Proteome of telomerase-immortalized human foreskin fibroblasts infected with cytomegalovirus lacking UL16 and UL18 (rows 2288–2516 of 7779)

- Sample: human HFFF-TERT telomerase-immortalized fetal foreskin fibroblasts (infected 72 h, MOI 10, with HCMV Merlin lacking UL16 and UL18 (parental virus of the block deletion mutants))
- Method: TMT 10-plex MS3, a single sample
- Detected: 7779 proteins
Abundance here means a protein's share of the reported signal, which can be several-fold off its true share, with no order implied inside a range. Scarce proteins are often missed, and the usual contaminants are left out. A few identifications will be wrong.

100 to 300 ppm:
gene,accession,protein,organism
AARS2,Q5JTZ9,"Alanine--tRNA ligase, mitochondrial",Homo sapiens
ACADS,P16219,"Short-chain specific acyl-CoA dehydrogenase, mitochondrial",Homo sapiens
ACSF2,Q96CM8,"Medium-chain acyl-CoA ligase ACSF2, mitochondrial",Homo sapiens
ADAM10,O14672,Disintegrin and metalloproteinase domain-containing protein 10,Homo sapiens
ADD1,P35611,Alpha-adducin,Homo sapiens
ADI1,Q9BV57,Acireductone dioxygenase,Homo sapiens
ADM,P35318,Pro-adrenomedullin,Homo sapiens
ADPGK,Q9BRR6,ADP-dependent glucokinase,Homo sapiens
AKR1C3,P42330,Aldo-keto reductase family 1 member C3,Homo sapiens
ALDH16A1,Q8IZ83,Aldehyde dehydrogenase family 16 member A1,Homo sapiens
ALDH3A1,P30838,"Aldehyde dehydrogenase, dimeric NADP-preferring",Homo sapiens
ANAPC7,Q9UJX3,Anaphase-promoting complex subunit 7,Homo sapiens
ANLN,Q9NQW6,Anillin,Homo sapiens
APPL1,Q9UKG1,DCC-interacting protein 13-alpha,Homo sapiens
APRT,P07741,Adenine phosphoribosyltransferase,Homo sapiens
ARFIP2,P53365,Arfaptin-2,Homo sapiens
ARG2,P78540,"Arginase-2, mitochondrial",Homo sapiens
ARGLU1,Q9NWB6,Arginine and glutamate-rich protein 1,Homo sapiens
ARHGEF18,Q6ZSZ5,Rho guanine nucleotide exchange factor 18,Homo sapiens
ASH2L,Q9UBL3,Set1/Ash2 histone methyltransferase complex subunit ASH2,Homo sapiens
ATAD3A,Q9NVI7,ATPase family AAA domain-containing protein 3A,Homo sapiens
ATP6V0D1,P61421,V-type proton ATPase subunit d 1,Homo sapiens
ATP7A,Q04656,Copper-transporting ATPase 1,Homo sapiens
BCAS3,Q9H6U6,BCAS3 microtubule associated cell migration factor,Homo sapiens
BCCIP,Q9P287,BRCA2 and CDKN1A-interacting protein,Homo sapiens
BCL2L13,Q9BXK5,Bcl-2-like protein 13,Homo sapiens
BLTP3B,A0JNW5,Bridge-like lipid transfer protein family member 3B,Homo sapiens
BRIX1,Q8TDN6,Ribosome biogenesis protein BRX1 homolog,Homo sapiens
BTAF1,O14981,TATA-binding protein-associated factor 172,Homo sapiens
BUD31,P41223,Protein BUD31 homolog,Homo sapiens
CAB39,Q9Y376,Calcium-binding protein 39,Homo sapiens
CBX1,P83916,Chromobox protein homolog 1,Homo sapiens
CBX3,Q13185,Chromobox protein homolog 3,Homo sapiens
CDC73,Q6P1J9,Parafibromin,Homo sapiens
CDK5,Q00535,Cyclin-dependent kinase 5,Homo sapiens
CHID1,Q9BWS9,Chitinase domain-containing protein 1,Homo sapiens
CLASP1,Q7Z460,CLIP-associating protein 1,Homo sapiens
CNOT10,Q9H9A5,CCR4-NOT transcription complex subunit 10,Homo sapiens
CNOT9,Q92600,CCR4-NOT transcription complex subunit 9,Homo sapiens
COL4A2,P08572,Collagen alpha-2(IV) chain,Homo sapiens
COL5A1,P20908,Collagen alpha-1(V) chain,Homo sapiens
COPS8,Q99627,COP9 signalosome complex subunit 8,Homo sapiens
CPT1A,P50416,"Carnitine O-palmitoyltransferase 1, liver isoform",Homo sapiens
CTCF,P49711,Transcriptional repressor CTCF,Homo sapiens
CTNNB1,P35222,Catenin beta-1,Homo sapiens
CVC2,Q6SW65,Capsid vertex component 2,Human cytomegalovirus
CYFIP2,Q96F07,Cytoplasmic FMR1-interacting protein 2,Homo sapiens
DDAH2,O95865,Putative hydrolase DDAH2,Homo sapiens
DDX20,Q9UHI6,Probable ATP-dependent RNA helicase DDX20,Homo sapiens
DDX3Y,O15523,ATP-dependent RNA helicase DDX3Y,Homo sapiens
DDX47,Q9H0S4,Probable ATP-dependent RNA helicase DDX47,Homo sapiens
DECR2,Q9NUI1,"Peroxisomal 2,4-dienoyl-CoA reductase [(3E)-enoyl-CoA-producing]",Homo sapiens
DHX16,O60231,Pre-mRNA-splicing factor ATP-dependent RNA helicase DHX16,Homo sapiens
DHX38,Q92620,Pre-mRNA-splicing factor ATP-dependent RNA helicase PRP16,Homo sapiens
DNAJB14,Q8TBM8,DnaJ homolog subfamily B member 14,Homo sapiens
DNAJC1,Q96KC8,DnaJ homolog subfamily C member 1,Homo sapiens
DNMBP,Q6XZF7,Dynamin-binding protein,Homo sapiens
DOCK1,Q14185,Dedicator of cytokinesis protein 1,Homo sapiens
DOCK11,Q5JSL3,Dedicator of cytokinesis protein 11,Homo sapiens
DPP7,Q9UHL4,Dipeptidyl peptidase 2,Homo sapiens
EEF1E1,O43324,Eukaryotic translation elongation factor 1 epsilon-1,Homo sapiens
EHD3,Q9NZN3,EH domain-containing protein 3,Homo sapiens
EIF3K,Q9UBQ5,Eukaryotic translation initiation factor 3 subunit K,Homo sapiens
ELOB,Q15370,Elongin-B,Homo sapiens
EMD,P50402,Emerin,Homo sapiens
ENDOD1,O94919,Endonuclease domain-containing 1 protein,Homo sapiens
EOGT,Q5NDL2,EGF domain-specific O-linked N-acetylglucosamine transferase,Homo sapiens
ERCC5,P28715,DNA excision repair protein ERCC-5,Homo sapiens
FAHD1,Q6P587,"Oxaloacetate tautomerase FAHD1, mitochondrial",Homo sapiens
FBLIM1,Q8WUP2,Filamin-binding LIM protein 1,Homo sapiens
FBN1,P35555,Fibrillin-1,Homo sapiens
FHOD1,Q9Y613,FH1/FH2 domain-containing protein 1,Homo sapiens
FIP1L1,Q6UN15,Pre-mRNA 3'-end-processing factor FIP1,Homo sapiens
FNBP4,Q8N3X1,Formin-binding protein 4,Homo sapiens
FOCAD,Q5VW36,Focadhesin,Homo sapiens
GALK2,Q01415,N-acetylgalactosamine kinase,Homo sapiens
GAP43,P17677,Neuromodulin,Homo sapiens
GATAD2B,Q8WXI9,Transcriptional repressor p66-beta,Homo sapiens
GCC1,Q96CN9,GRIP and coiled-coil domain-containing protein 1,Homo sapiens
GFM2,Q969S9,"Ribosome-releasing factor 2, mitochondrial",Homo sapiens
GGCT,O75223,Gamma-glutamylcyclotransferase,Homo sapiens
GIT2,Q14161,ARF GTPase-activating protein GIT2,Homo sapiens
GLRX5,Q86SX6,"Glutaredoxin-related protein 5, mitochondrial",Homo sapiens
gM,Q6SW43,Envelope glycoprotein M,Human cytomegalovirus
GMPR2,Q9P2T1,GMP reductase 2,Homo sapiens
GOLIM4,O00461,Golgi integral membrane protein 4,Homo sapiens
GOLM2,Q6P4E1,Protein GOLM2,Homo sapiens
GSK3B,P49841,Glycogen synthase kinase-3 beta,Homo sapiens
GYG1,P46976,Glycogenin-1,Homo sapiens
GYS1,P13807,"Glycogen [starch] synthase, muscle",Homo sapiens
HAT1,O14929,Histone acetyltransferase type B catalytic subunit,Homo sapiens
HDAC1,Q13547,Histone deacetylase 1,Homo sapiens
HECTD3,Q5T447,E3 ubiquitin-protein ligase HECTD3,Homo sapiens
HERC5,Q9UII4,E3 ISG15--protein ligase HERC5,Homo sapiens
HEXA,P06865,Beta-hexosaminidase subunit alpha,Homo sapiens
HINT1,P49773,Adenosine 5'-monophosphoramidase HINT1,Homo sapiens
HMGB3,O15347,High mobility group protein B3,Homo sapiens
HNRNPLL,Q8WVV9,Heterogeneous nuclear ribonucleoprotein L-like,Homo sapiens
HOMER3,Q9NSC5,Homer protein homolog 3,Homo sapiens
HPRT1,P00492,Hypoxanthine-guanine phosphoribosyltransferase,Homo sapiens
HTATIP2,Q9BUP3,Protein HTATIP2,Homo sapiens
ITGB3,P05106,Integrin beta-3,Homo sapiens
KATNA1,O75449,Katanin p60 ATPase-containing subunit A1,Homo sapiens
KDM1A,O60341,Lysine-specific histone demethylase 1A,Homo sapiens
KIFBP,Q96EK5,KIF-binding protein,Homo sapiens
KLC4,Q9NSK0,Kinesin light chain 4,Homo sapiens
KPNA3,O00505,Importin subunit alpha-4,Homo sapiens
LAS1L,Q9Y4W2,Ribosomal biogenesis protein LAS1L,Homo sapiens
LSS,P48449,Lanosterol synthase,Homo sapiens
LZTFL1,Q9NQ48,Leucine zipper transcription factor-like protein 1,Homo sapiens
MAGI1,Q96QZ7,"Membrane-associated guanylate kinase, WW and PDZ domain-containing protein 1",Homo sapiens
MAP2K3,P46734,Dual specificity mitogen-activated protein kinase kinase 3,Homo sapiens
MAP2K4,P45985,Dual specificity mitogen-activated protein kinase kinase 4,Homo sapiens
MAPKAPK2,P49137,MAP kinase-activated protein kinase 2,Homo sapiens
MAPRE2,Q15555,Microtubule-associated protein RP/EB family member 2,Homo sapiens
MED12,Q93074,Mediator of RNA polymerase II transcription subunit 12,Homo sapiens
MFN1,Q8IWA4,Mitofusin-1,Homo sapiens
MORC2,Q9Y6X9,ATPase MORC2,Homo sapiens
MRM3,Q9HC36,"rRNA methyltransferase 3, mitochondrial",Homo sapiens
MRPL11,Q9Y3B7,Large ribosomal subunit protein uL11m,Homo sapiens
MRPL44,Q9H9J2,Large ribosomal subunit protein mL44,Homo sapiens
MTA1,Q13330,Metastasis-associated protein MTA1,Homo sapiens
MTCH2,Q9Y6C9,Mitochondrial carrier homolog 2,Homo sapiens
MTCL2,O94964,Microtubule cross-linking factor 2,Homo sapiens
MVD,P53602,Diphosphomevalonate decarboxylase,Homo sapiens
MYO1D,O94832,Unconventional myosin-Id,Homo sapiens
NCBP1,Q09161,Nuclear cap-binding protein subunit 1,Homo sapiens
NDUFAF1,Q9Y375,"Complex I intermediate-associated protein 30, mitochondrial",Homo sapiens
NELFA,Q9H3P2,Negative elongation factor A,Homo sapiens
NIPSNAP2,O75323,Protein NipSnap homolog 2,Homo sapiens
NOP16,Q9Y3C1,Nucleolar protein 16,Homo sapiens
NTPCR,Q9BSD7,Cancer-related nucleoside-triphosphatase,Homo sapiens
NUCKS1,Q9H1E3,Nuclear ubiquitous casein and cyclin-dependent kinase substrate 1,Homo sapiens
OGFOD1,Q8N543,Prolyl 3-hydroxylase OGFOD1,Homo sapiens
OXSR1,O95747,Serine/threonine-protein kinase OSR1,Homo sapiens
PACSIN3,Q9UKS6,Protein kinase C and casein kinase substrate in neurons protein 3,Homo sapiens
PAPSS2,O95340,Bifunctional 3'-phosphoadenosine 5'-phosphosulfate synthase 2,Homo sapiens
PCYT1A,P49585,Choline-phosphate cytidylyltransferase A,Homo sapiens
PDCL3,Q9H2J4,Phosducin-like protein 3,Homo sapiens
PDE12,Q6L8Q7,"2',5'-phosphodiesterase 12",Homo sapiens
PDXK,O00764,Pyridoxal kinase,Homo sapiens
PELO,Q9BRX2,Protein pelota homolog,Homo sapiens
PELP1,Q8IZL8,"Proline-, glutamic acid- and leucine-rich protein 1",Homo sapiens
PGRMC2,O15173,Membrane-associated progesterone receptor component 2,Homo sapiens
PIGS,Q96S52,GPI-anchor transamidase component PIGS,Homo sapiens
PIP4K2C,Q8TBX8,Phosphatidylinositol 5-phosphate 4-kinase type-2 gamma,Homo sapiens
PLAU,P00749,Urokinase-type plasminogen activator,Homo sapiens
PPAN,Q9NQ55,Suppressor of SWI4 1 homolog,Homo sapiens
PPIE,Q9UNP9,Peptidyl-prolyl cis-trans isomerase E,Homo sapiens
PPIG,Q13427,Peptidyl-prolyl cis-trans isomerase G,Homo sapiens
PPIH,O43447,Peptidyl-prolyl cis-trans isomerase H,Homo sapiens
PPIP5K2,O43314,Inositol hexakisphosphate and diphosphoinositol-pentakisphosphate kinase 2,Homo sapiens
PPP2R5D,Q14738,Serine/threonine-protein phosphatase 2A 56 kDa regulatory subunit delta isoform,Homo sapiens
PPP6C,O00743,Serine/threonine-protein phosphatase 6 catalytic subunit,Homo sapiens
PPWD1,Q96BP3,Peptidylprolyl isomerase domain and WD repeat-containing protein 1,Homo sapiens
PTPRK,Q15262,Receptor-type tyrosine-protein phosphatase kappa,Homo sapiens
PUS1,Q9Y606,Pseudouridylate synthase 1 homolog,Homo sapiens
QNG1,Q5T6V5,Queuosine 5'-phosphate N-glycosylase/hydrolase,Homo sapiens
RANBP1,P43487,Ran-specific GTPase-activating protein,Homo sapiens
RARS2,Q5T160,"Probable arginine--tRNA ligase, mitochondrial",Homo sapiens
RASA1,P20936,Ras GTPase-activating protein 1,Homo sapiens
RASA2,Q15283,Ras GTPase-activating protein 2,Homo sapiens
RBM10,P98175,RNA-binding protein 10,Homo sapiens
RBM5,P52756,RNA-binding protein 5,Homo sapiens
RDH14,Q9HBH5,Retinol dehydrogenase 14,Homo sapiens
REXO4,Q9GZR2,RNA exonuclease 4,Homo sapiens
RFC4,P35249,Replication factor C subunit 4,Homo sapiens
RHEB,Q15382,GTP-binding protein Rheb,Homo sapiens
RPS23,P62266,Small ribosomal subunit protein uS12,Homo sapiens
RPS25,P62851,Small ribosomal subunit protein eS25,Homo sapiens
SAMM50,Q9Y512,Sorting and assembly machinery component 50 homolog,Homo sapiens
SCML2,Q9UQR0,Sex comb on midleg-like protein 2,Homo sapiens
SEC24A,O95486,Protein transport protein Sec24A,Homo sapiens
SEL1L,Q9UBV2,Protein sel-1 homolog 1,Homo sapiens
SFXN1,Q9H9B4,Sideroflexin-1,Homo sapiens
SFXN3,Q9BWM7,Sideroflexin-3,Homo sapiens
SH3BGRL3,Q9H299,SH3 domain-binding glutamic acid-rich-like protein 3,Homo sapiens
SLC30A9,Q6PML9,"Proton-coupled zinc antiporter SLC30A9, mitochondrial",Homo sapiens
SLC38A10,Q9HBR0,Solute carrier family 38 member 10,Homo sapiens
SMAP,O00193,Small acidic protein,Homo sapiens
SMPD4,Q9NXE4,Sphingomyelin phosphodiesterase 4,Homo sapiens
SNAP23,O00161,Synaptosomal-associated protein 23,Homo sapiens
SPECC1,Q5M775,Cytospin-B,Homo sapiens
SRM,P19623,Spermidine synthase,Homo sapiens
SRSF5,Q13243,Serine/arginine-rich splicing factor 5,Homo sapiens
SRSF7,Q16629,Serine/arginine-rich splicing factor 7,Homo sapiens
STAG1,Q8WVM7,Cohesin subunit SA-1,Homo sapiens
STK10,O94804,Serine/threonine-protein kinase 10,Homo sapiens
STRIP1,Q5VSL9,Striatin-interacting protein 1,Homo sapiens
STT3B,Q8TCJ2,Dolichyl-diphosphooligosaccharide--protein glycosyltransferase subunit STT3B,Homo sapiens
STX18,Q9P2W9,Syntaxin-18,Homo sapiens
STX4,Q12846,Syntaxin-4,Homo sapiens
SUMF2,Q8NBJ7,Inactive C-alpha-formylglycine-generating enzyme 2,Homo sapiens
SYNJ2,O15056,Synaptojanin-2,Homo sapiens
TATDN1,Q6P1N9,Deoxyribonuclease TATDN1,Homo sapiens
TBC1D10B,Q4KMP7,TBC1 domain family member 10B,Homo sapiens
TBC1D5,Q92609,TBC1 domain family member 5,Homo sapiens
TBCD,Q9BTW9,Tubulin-specific chaperone D,Homo sapiens
TBL3,Q12788,Transducin beta-like protein 3,Homo sapiens
TBRG4,Q969Z0,FAST kinase domain-containing protein 4,Homo sapiens
TFB2M,Q9H5Q4,"Dimethyladenosine transferase 2, mitochondrial",Homo sapiens
TMEM87A,Q8NBN3,Transmembrane protein 87A,Homo sapiens
TNS1,Q9HBL0,Tensin-1,Homo sapiens
TPM2,P07951,Tropomyosin beta chain,Homo sapiens
TSFM,P43897,"Elongation factor Ts, mitochondrial",Homo sapiens
TTC28,Q96AY4,Tetratricopeptide repeat protein 28,Homo sapiens
TUBB,P07437,Tubulin beta chain,Homo sapiens
TYMP,P19971,Thymidine phosphorylase,Homo sapiens
UBA3,Q8TBC4,NEDD8-activating enzyme E1 catalytic subunit,Homo sapiens
UBXN4,Q92575,UBX domain-containing protein 4,Homo sapiens
UL150,Q6SW05,Uncharacterized protein UL150,Human cytomegalovirus
UL26,F5HGG3,Tegument protein UL26,Human cytomegalovirus
UL29,Q6SWA3,Protein UL29/28,Human cytomegalovirus
UL74,F5HGP1,Envelope glycoprotein O,Human cytomegalovirus
UL76,Q6SW66,Protein UL76,Human cytomegalovirus
UQCRFS1,P47985,"Cytochrome b-c1 complex subunit Rieske, mitochondrial",Homo sapiens
US24,F5H8S6,Tegument protein US24,Human cytomegalovirus
USP34,Q70CQ2,Ubiquitin carboxyl-terminal hydrolase 34,Homo sapiens
USP48,Q86UV5,Ubiquitin carboxyl-terminal hydrolase 48,Homo sapiens
VPS13A,Q96RL7,Intermembrane lipid transfer protein VPS13A,Homo sapiens
VPS16,Q9H269,Vacuolar protein sorting-associated protein 16 homolog,Homo sapiens
VPS36,Q86VN1,Vacuolar protein-sorting-associated protein 36,Homo sapiens
VPS53,Q5VIR6,Vacuolar protein sorting-associated protein 53 homolog,Homo sapiens
WAPL,Q7Z5K2,Wings apart-like protein homolog,Homo sapiens
WDR82,Q6UXN9,WD repeat-containing protein 82,Homo sapiens
YTHDC2,Q9H6S0,3'-5' RNA helicase YTHDC2,Homo sapiens
ZC3H7A,Q8IWR0,Zinc finger CCCH domain-containing protein 7A,Homo sapiens
ZC3HC1,Q86WB0,Zinc finger C3HC-type protein 1,Homo sapiens
ZNF318,Q5VUA4,Zinc finger protein 318,Homo sapiens